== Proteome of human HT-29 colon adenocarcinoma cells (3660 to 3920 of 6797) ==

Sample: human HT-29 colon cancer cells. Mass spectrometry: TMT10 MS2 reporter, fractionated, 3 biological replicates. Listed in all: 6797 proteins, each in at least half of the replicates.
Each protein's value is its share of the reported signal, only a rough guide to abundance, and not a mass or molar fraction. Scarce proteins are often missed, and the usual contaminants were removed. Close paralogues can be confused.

DPY19L1 (Dpy-19 like C-mannosyltransferase 1): 62 ppm; DNAJC5 (DnaJ homolog subfamily C member 5): 62 ppm; TIPRL (TIP41-like protein): 61 ppm; HAUS7 (HAUS augmin-like complex subunit 7): 61 ppm; ZNF532 (Zinc finger protein 532): 61 ppm; KIF7 (Kinesin-like protein KIF7): 61 ppm; SCAPER (S phase cyclin A-associated protein in the endoplasmic reticulum): 61 ppm; CEP83 (Centrosomal protein of 83 kDa): 61 ppm; LIN9 (Protein lin-9 homolog): 61 ppm; RPAIN (RPA-interacting protein): 61 ppm; IRF3 (Interferon regulatory factor 3): 61 ppm; MYSM1 (Deubiquitinase MYSM1): 61 ppm.
WDFY1 (WD repeat and FYVE domain-containing protein 1): 61 ppm; SPR (Sepiapterin reductase): 61 ppm; EIF3K (Eukaryotic translation initiation factor 3 subunit K): 61 ppm; UNG (Uracil-DNA glycosylase): 61 ppm; CA2 (Carbonic anhydrase 2): 61 ppm; RIDA (2-iminobutanoate/2-iminopropanoate deaminase): 61 ppm; AAMDC (Mth938 domain-containing protein): 61 ppm; USF2 (Upstream stimulatory factor 2): 61 ppm; CMC2 (COX assembly mitochondrial protein 2 homolog): 61 ppm; HEATR3 (HEAT repeat-containing protein 3): 61 ppm; RAD51 (DNA repair protein RAD51 homolog 1): 61 ppm; LRCH1 (Leucine-rich repeat and calponin homology domain-containing protein 1): 61 ppm.
TCF25 (Ribosome quality control complex subunit TCF25): 61 ppm; ISCA1 (Iron-sulfur cluster assembly 1 homolog, mitochondrial): 61 ppm; UBAC1 (Ubiquitin-associated domain-containing protein 1): 61 ppm; FASTKD5 (FAST kinase domain-containing protein 5, mitochondrial): 61 ppm; ATF1 (Cyclic AMP-dependent transcription factor ATF-1): 61 ppm; SNX9 (Sorting nexin-9): 61 ppm; CLNS1A (Methylosome subunit pICln): 61 ppm; COX7A2 (Cytochrome c oxidase subunit 7A2, mitochondrial): 61 ppm; CDCA3 (Cell division cycle-associated protein 3): 61 ppm; ERGIC1 (Endoplasmic reticulum-Golgi intermediate compartment protein 1): 61 ppm; TFPI (Tissue factor pathway inhibitor): 61 ppm; P4HA2 (Prolyl 4-hydroxylase subunit alpha-2): 61 ppm.
NDC1 (Nucleoporin NDC1): 61 ppm; MECOM (Histone-lysine N-methyltransferase MECOM): 61 ppm; MAPKAPK2 (MAP kinase-activated protein kinase 2): 61 ppm; PHKB (Phosphorylase b kinase regulatory subunit beta): 61 ppm; PDLIM7 (PDZ and LIM domain protein 7): 61 ppm; SAP130 (Histone deacetylase complex subunit SAP130): 61 ppm; SURF2 (Surfeit locus protein 2): 61 ppm; ZCCHC17 (Zinc finger CCHC domain-containing protein 17): 61 ppm; WEE1 (Wee1-like protein kinase): 60 ppm; NGDN (Neuroguidin): 60 ppm; GHDC (GH3 domain-containing protein): 60 ppm; TARBP1 (tRNA (guanosine(18)-2'-O)-methyltransferase TARBP1): 60 ppm.
DMAP1 (DNA methyltransferase 1-associated protein 1): 60 ppm; COA3 (Cytochrome c oxidase assembly factor 3 homolog, mitochondrial): 60 ppm; TRAF7 (E3 ubiquitin-protein ligase TRAF7): 60 ppm; TIMM10 (Mitochondrial import inner membrane translocase subunit Tim10): 60 ppm; MRPL28 (Large ribosomal subunit protein bL28m): 60 ppm; SLC35A4 (SLC35A4 upstream open reading frame protein): 60 ppm; NFIA (Nuclear factor 1 A-type): 60 ppm; UGT1A6/UGT1A8/UGT1A7/… (UDP-glucuronosyltransferase 1A6): 60 ppm; LRRC45 (Leucine-rich repeat-containing protein 45): 60 ppm; STX5 (Syntaxin-5): 60 ppm; C15orf40 (UPF0235 protein C15orf40): 60 ppm; MOB2 (MOB kinase activator 2): 60 ppm.
HPS6 (BLOC-2 complex member HPS6): 60 ppm; WASL (Actin nucleation-promoting factor WASL): 60 ppm; KANK2 (KN motif and ankyrin repeat domain-containing protein 2): 60 ppm; UBL7 (Ubiquitin-like protein 7): 60 ppm; ZFTRAF1 (Zinc finger TRAF-type-containing protein 1): 60 ppm; BUB1 (Mitotic checkpoint serine/threonine-protein kinase BUB1): 60 ppm; TDRKH (Tudor and KH domain-containing protein): 60 ppm; INTS9 (Integrator complex subunit 9): 60 ppm; BAG1 (BAG family molecular chaperone regulator 1): 60 ppm; CORO1A (Coronin-1A): 60 ppm; CCDC51 (Mitochondrial potassium channel): 60 ppm; AKR7L (Aflatoxin B1 aldehyde reductase member 4): 60 ppm.
NFYC (Nuclear transcription factor Y subunit gamma): 60 ppm; DDX19B (ATP-dependent RNA helicase DDX19B): 60 ppm; ACYP1 (Acylphosphatase-1): 60 ppm; POLR3D (DNA-directed RNA polymerase III subunit RPC4): 60 ppm; CENPS (Centromere protein S): 60 ppm; RPS19BP1 (Active regulator of SIRT1): 60 ppm; NXN (Nucleoredoxin): 59 ppm; GTPBP1 (GTP-binding protein 1): 59 ppm; PRR12 (Proline-rich protein 12): 59 ppm; CCDC174 (Coiled-coil domain-containing protein 174): 59 ppm; ALDH6A1 (Methylmalonate-semialdehyde/malonate-semialdehyde dehydrogenase [acylating], mitochondrial): 59 ppm; ZCCHC3 (Zinc finger CCHC domain-containing protein 3): 59 ppm.
TUFT1 (Tuftelin): 59 ppm; SNRPF (Small nuclear ribonucleoprotein F): 59 ppm; JMY (Junction-mediating and -regulatory protein): 59 ppm; SELENOO (Protein adenylyltransferase SelO, mitochondrial): 59 ppm; TRPT1 (tRNA 2'-phosphotransferase 1): 59 ppm; FIBP (Acidic fibroblast growth factor intracellular-binding protein): 59 ppm; PPP6R1 (Serine/threonine-protein phosphatase 6 regulatory subunit 1): 59 ppm; CD276 (CD276 antigen): 59 ppm; CASP2 (Caspase-2): 59 ppm; PPP6R2 (Serine/threonine-protein phosphatase 6 regulatory subunit 2): 59 ppm; HSF1 (Heat shock factor protein 1): 59 ppm; EMC10 (ER membrane protein complex subunit 10): 59 ppm.
TARBP2 (RISC-loading complex subunit TARBP2): 59 ppm; EXOSC4 (Exosome complex component RRP41): 59 ppm; TFAP4 (Transcription factor AP-4): 59 ppm; TCAF1 (TRPM8 channel-associated factor 1): 59 ppm; HERC1 (Probable E3 ubiquitin-protein ligase HERC1): 59 ppm; ARHGAP17 (Rho GTPase-activating protein 17): 59 ppm; NDUFA5 (NADH dehydrogenase [ubiquinone] 1 alpha subcomplex subunit 5): 59 ppm; VPS53 (Vacuolar protein sorting-associated protein 53 homolog): 59 ppm; PPP1R8 (Nuclear inhibitor of protein phosphatase 1): 59 ppm; KMT2D (Histone-lysine N-methyltransferase 2D): 59 ppm; USP32 (Ubiquitin carboxyl-terminal hydrolase 32): 59 ppm; DSCC1 (Sister chromatid cohesion protein DCC1): 59 ppm.
FNDC3B (Fibronectin type III domain-containing protein 3B): 59 ppm; ESS2 (Splicing factor ESS-2 homolog): 59 ppm; METTL1 (tRNA (guanine-N(7)-)-methyltransferase): 59 ppm; TBC1D2B (TBC1 domain family member 2B): 59 ppm; NIT1 (Deaminated glutathione amidase): 59 ppm; CBX8 (Chromobox protein homolog 8): 59 ppm; RALGAPA2 (Ral GTPase-activating protein subunit alpha-2): 59 ppm; KIAA1143 (Uncharacterized protein KIAA1143): 59 ppm; PRIM1 (DNA primase small subunit): 59 ppm; MSTO1 (Protein misato homolog 1): 59 ppm; PI4KA (Phosphatidylinositol 4-kinase alpha): 59 ppm; SCRN1 (Secernin-1): 59 ppm.
ATP8B1 (Phospholipid-transporting ATPase IC): 59 ppm; CFL2 (Cofilin-2): 59 ppm; PCCB (Propionyl-CoA carboxylase beta chain, mitochondrial): 58 ppm; HDAC7 (Histone deacetylase 7): 58 ppm; CRACR2A (EF-hand calcium-binding domain-containing protein 4B): 58 ppm; PURB (Transcriptional regulator protein Pur-beta): 58 ppm; ABHD14B (Putative protein-lysine deacylase ABHD14B): 58 ppm; TAF9 (Transcription initiation factor TFIID subunit 9): 58 ppm; SAP30BP (SAP30-binding protein): 58 ppm; DGKZ (Diacylglycerol kinase zeta): 58 ppm; HJURP (Holliday junction recognition protein): 58 ppm; FAM210A (Protein FAM210A): 58 ppm.
ABRAXAS2 (BRISC complex subunit Abraxas 2): 58 ppm; VRK2 (Serine/threonine-protein kinase VRK2): 58 ppm; GIGYF1 (GRB10-interacting GYF protein 1): 58 ppm; ZNF207 (BUB3-interacting and GLEBS motif-containing protein ZNF207): 58 ppm; ZDHHC20 (Palmitoyltransferase ZDHHC20): 58 ppm; SNAPC4 (snRNA-activating protein complex subunit 4): 58 ppm; ERLEC1 (Endoplasmic reticulum lectin 1): 58 ppm; OSBPL1A (Oxysterol-binding protein-related protein 1): 58 ppm; POLR2G (DNA-directed RNA polymerase II subunit RPB7): 58 ppm; SUDS3 (Sin3 histone deacetylase corepressor complex component SDS3): 58 ppm; GOLT1B (Vesicle transport protein GOT1B): 58 ppm; MRPL15 (Large ribosomal subunit protein uL15m): 58 ppm.
NSUN4 (5-cytosine rRNA methyltransferase NSUN4): 58 ppm; BRD1 (Bromodomain-containing protein 1): 58 ppm; USP22 (Ubiquitin carboxyl-terminal hydrolase 22): 58 ppm; ATAD5 (ATPase family AAA domain-containing protein 5): 58 ppm; DUS3L (tRNA-dihydrouridine(47) synthase [NAD(P)(+)]-like): 58 ppm; C18orf32 (UPF0729 protein C18orf32): 58 ppm; CHID1 (Chitinase domain-containing protein 1): 58 ppm; BRPF3 (Bromodomain and PHD finger-containing protein 3): 58 ppm; SEC61B (Protein transport protein Sec61 subunit beta): 58 ppm; VPS72 (Vacuolar protein sorting-associated protein 72 homolog): 58 ppm; AURKB (Aurora kinase B): 58 ppm; MAPRE3 (Microtubule-associated protein RP/EB family member 3): 58 ppm.
CDC16 (Cell division cycle protein 16 homolog): 58 ppm; CCDC90B (Coiled-coil domain-containing protein 90B, mitochondrial): 58 ppm; CYB5A (Cytochrome b5): 57 ppm; UBE2L3/UBE2L5 (Ubiquitin-conjugating enzyme E2 L3): 57 ppm; DCTN6 (Dynactin subunit 6): 57 ppm; ING3 (Inhibitor of growth protein 3): 57 ppm; NCK1 (SH2/SH3 adapter protein NCK1): 57 ppm; E2F5 (Transcription factor E2F5): 57 ppm; TNFRSF12A (Tumor necrosis factor receptor superfamily member 12A): 57 ppm; VPS37B (Vacuolar protein sorting-associated protein 37B): 57 ppm; DUS2 (tRNA-dihydrouridine(20) synthase [NAD(P)+]-like): 57 ppm; CYB5B (Cytochrome b5 type B): 57 ppm.
PRKD2 (Serine/threonine-protein kinase D2): 57 ppm; IQSEC1 (IQ motif and SEC7 domain-containing protein 1): 57 ppm; WARS2 (Tryptophan--tRNA ligase, mitochondrial): 57 ppm; PDXK (Pyridoxal kinase): 57 ppm; TNFRSF21 (Tumor necrosis factor receptor superfamily member 21): 57 ppm; VAT1 (Synaptic vesicle membrane protein VAT-1 homolog): 57 ppm; WDR37 (WD repeat-containing protein 37): 57 ppm; RYBP (RING1 and YY1-binding protein): 57 ppm; PEPD (Xaa-Pro dipeptidase): 57 ppm; COX5B (Cytochrome c oxidase subunit 5B, mitochondrial): 57 ppm; RMND5A (E3 ubiquitin-protein transferase RMND5A): 57 ppm; APOOL (MICOS complex subunit MIC27): 57 ppm.
DAP (Death-associated protein 1): 57 ppm; PPP1R11 (E3 ubiquitin-protein ligase PPP1R11): 57 ppm; PPP1R37 (Protein phosphatase 1 regulatory subunit 37): 57 ppm; BLVRB (Flavin reductase (NADPH)): 57 ppm; PRPS2 (Ribose-phosphate pyrophosphokinase 2): 57 ppm; CASP8 (Caspase-8): 57 ppm; PSMG4 (Proteasome assembly chaperone 4): 57 ppm; ARFIP2 (Arfaptin-2): 57 ppm; CDCA8 (Borealin): 57 ppm; NDUFB6 (NADH dehydrogenase [ubiquinone] 1 beta subcomplex subunit 6): 57 ppm; UBE2D3 (Ubiquitin-conjugating enzyme E2 D3): 57 ppm; ARFGEF3 (Brefeldin A-inhibited guanine nucleotide-exchange protein 3): 57 ppm.
CTDP1 (RNA polymerase II subunit A C-terminal domain phosphatase): 57 ppm; USP11 (Ubiquitin carboxyl-terminal hydrolase 11): 57 ppm; PIK3C2B (Phosphatidylinositol 4-phosphate 3-kinase C2 domain-containing subunit beta): 57 ppm; RIMOC1 (RAB7A-interacting MON1-CCZ1 complex subunit 1): 57 ppm; MYLK (Myosin light chain kinase, smooth muscle): 57 ppm; RTN4IP1 (NAD(P)H oxidoreductase RTN4IP1, mitochondrial): 57 ppm; SLC39A10 (Zinc transporter ZIP10): 56 ppm; C19orf25 (UPF0449 protein C19orf25): 56 ppm; HMGN5 (High mobility group nucleosome-binding domain-containing protein 5): 56 ppm; VPS25 (Vacuolar protein-sorting-associated protein 25): 56 ppm; TBC1D10B (TBC1 domain family member 10B): 56 ppm; GALK1 (Galactokinase): 56 ppm.
BCOR (BCL-6 corepressor): 56 ppm; STK17B (Serine/threonine-protein kinase 17B): 56 ppm; GTF2B (Transcription initiation factor IIB): 56 ppm; YEATS4 (YEATS domain-containing protein 4): 56 ppm; JPT1 (Jupiter microtubule associated homolog 1): 56 ppm; RNF185 (E3 ubiquitin-protein ligase RNF185): 56 ppm; DLG3 (Disks large homolog 3): 56 ppm; GCDH (Glutaryl-CoA dehydrogenase, mitochondrial): 56 ppm; USP4 (Ubiquitin carboxyl-terminal hydrolase 4): 56 ppm; ZMIZ1 (Zinc finger MIZ domain-containing protein 1): 56 ppm; AAAS (Aladin): 56 ppm; ATG16L1 (Autophagy-related protein 16-1): 56 ppm.
CLIC4 (Chloride intracellular channel protein 4): 56 ppm; NTMT1 (N-terminal Xaa-Pro-Lys N-methyltransferase 1): 56 ppm; SENP3 (Sentrin-specific protease 3): 56 ppm; TFE3 (Transcription factor E3): 56 ppm; ZNF318 (Zinc finger protein 318): 56 ppm; SNX8 (Sorting nexin-8): 56 ppm; PPP2R5E (Serine/threonine-protein phosphatase 2A 56 kDa regulatory subunit epsilon isoform): 56 ppm; PLOD1 (Procollagen-lysine,2-oxoglutarate 5-dioxygenase 1): 56 ppm; H2BC9/H2BC18 (Histone H2B type 1-H): 56 ppm; NAA16 (N-alpha-acetyltransferase 16, NatA auxiliary subunit): 56 ppm; LAMTOR1 (Ragulator complex protein LAMTOR1): 56 ppm; MFF (Mitochondrial fission factor): 56 ppm.
UBA5 (Ubiquitin-like modifier-activating enzyme 5): 56 ppm; MIEN1 (Migration and invasion enhancer 1): 56 ppm; SKA2 (Spindle and kinetochore-associated protein 2): 56 ppm; UNC119B (Protein unc-119 homolog B): 56 ppm; SLC44A1 (Choline transporter-like protein 1): 56 ppm; RBPJ (Recombining binding protein suppressor of hairless): 56 ppm; PET100 (Protein PET100 homolog, mitochondrial): 55 ppm; RTN3 (Reticulon-3): 55 ppm; R3HDM1 (R3H domain-containing protein 1): 55 ppm; SLC25A11 (Mitochondrial 2-oxoglutarate/malate carrier protein): 55 ppm; UBE2Q1 (Ubiquitin-conjugating enzyme E2 Q1): 55 ppm; VTI1B (Vesicle transport through interaction with t-SNAREs homolog 1B): 55 ppm.
ZNHIT3 (Zinc finger HIT domain-containing protein 3): 55 ppm; ARF1/ARF3 (ADP-ribosylation factor 1): 55 ppm; CYTH2 (Cytohesin-2): 55 ppm; MON2 (Protein MON2 homolog): 55 ppm; CARD9 (Caspase recruitment domain-containing protein 9): 55 ppm; FAAH (Fatty-acid amide hydrolase 1): 55 ppm; STK3 (Serine/threonine-protein kinase 3): 55 ppm; RNF10 (E3 ubiquitin-protein ligase RNF10): 55 ppm; CEP76 (Centrosomal protein of 76 kDa): 55 ppm; CCDC43 (Coiled-coil domain-containing protein 43): 55 ppm; COPS6 (COP9 signalosome complex subunit 6): 55 ppm; FIP1L1: 55 ppm.
NUDT3 (Diphosphoinositol polyphosphate phosphohydrolase 1): 55 ppm; IRF2BPL (Probable E3 ubiquitin-protein ligase IRF2BPL): 55 ppm; PAXBP1 (PAX3- and PAX7-binding protein 1): 55 ppm; GLTP (Glycolipid transfer protein): 55 ppm; NOC4L (Nucleolar complex protein 4 homolog): 55 ppm; B4GAT1 (Beta-1,4-glucuronyltransferase 1): 55 ppm; ANXA9 (Annexin A9): 55 ppm; FBRSL1 (Fibrosin-1-like protein): 55 ppm; GPN1 (GPN-loop GTPase 1): 55 ppm.